**Homeobox protein Hox-C10 (HOXC10), Homo sapiens**

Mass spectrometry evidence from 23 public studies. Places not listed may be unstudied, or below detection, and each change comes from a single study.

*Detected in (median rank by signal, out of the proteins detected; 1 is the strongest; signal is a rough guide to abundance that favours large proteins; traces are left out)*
* A2780 cells; #1700 of 7300 (1 study)
* cancer cell lines; #3100 of 7300 (1 study)
* PEO1 cells; #3200 of 6300 (1 study)
* PANC-1 cells; #3800 of 7800 (3 studies, 2700 to 5100)
* OV231 cells; #4000 of 7200 (1 study)
* MD55A3 cells; #5000 of 7700 (1 study)
* MCF-7 cells; #5000 of 7400 (1 study)
* SK-N-BE(2) cells; #5100 of 7600 (1 study)
* BT-20 cells; #5400 of 8100 (1 study)
* Merkel cell carcinoma xenograft tumor (Homo sapiens with Mus musculus); #6400 of 11000 (1 study)
* prostate cancer cells; #6400 of 9600 (1 study)

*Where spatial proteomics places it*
* nucleus; NCI-H727 cells, HEK293 cells

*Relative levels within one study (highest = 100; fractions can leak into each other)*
* soft tissue cancer cell lines 100, bone cancer cell lines 89, stomach cancer cell lines 77, kidney cancer cell lines 47, down to haematopoietic and lymphoid cancer cell lines 14
* HCC1569 cells 100, LCC2 cells 93, HCC70 cells 61, HCC1954 cells 60, down to MCF7 cells 25
* T47D cells 100, HCC1419 cells 80, SUM149PT cells 62, HCC38 cells 58, down to MCF7 cells 33
* MDA-MB-453 cells 100, SUM185PE cells 63, HCC1599 cells 42, BT-549 cells 37, down to MDA-MB-231 cells 14
* NCI-H1975 cells culture medium 100, NCI-H1437 cells culture medium 61, NCI-H23 cells culture medium 24

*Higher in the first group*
* chronic heat stress 39 °C for 1 day vs 37 °C, wild type, in human HEK293T cells: 2× (n=3)
* chronic heat stress 39 °C for 1 day vs 37 °C, Hsp90α knockout, in human HEK293T cells: 1.5× (n=3)
* chronic heat stress 39 °C for 4 days vs 37 °C, Hsp90α knockout, in human HEK293T cells: 1.6× (n=3)

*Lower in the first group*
* MG132 vs DMSO in cysteine-free medium, in human HEK293T cells: 1.7× (n=4)
* doxycycline-induced EWSR1-FLI1 knockdown vs untreated, in human MHH-ES-1 Ewing sarcoma cells with doxycycline-inducible EWSR1-FLI1 shRNA: 1.6× (n=3)
* IFN-γ (48 h) vs no IFN-γ, both with negative control siRNA, in human NCI-H1944 lung adenocarcinoma cells: 1.6× (n=3)
* PRLX-93936 (500 nM, 10 h) vs DMSO, in human PANC-1 pancreatic cancer cells: 1.6× (n=3)

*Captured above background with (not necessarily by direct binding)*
* C/EBPα p30-BirA vs BirA alone, in neutravidin pull-downs of biotinylated proteins from human NB4 cells expressing BirA ligase: quantified only in p30-BirA (n=4)

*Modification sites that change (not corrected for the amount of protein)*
* S206 phosphorylation (Q9NYD6): vvDD-IL2 vaccinia virus infection vs mock, in human PANC-1 pancreatic carcinoma cells: 1.8× higher (n=4)
* S206 and/or S210 phosphorylation (Q9NYD6): cisplatin for 24 h vs untreated, V5-CT45 cells, in human OVCAR5 ovarian cancer cells: 2.3× higher (n=4)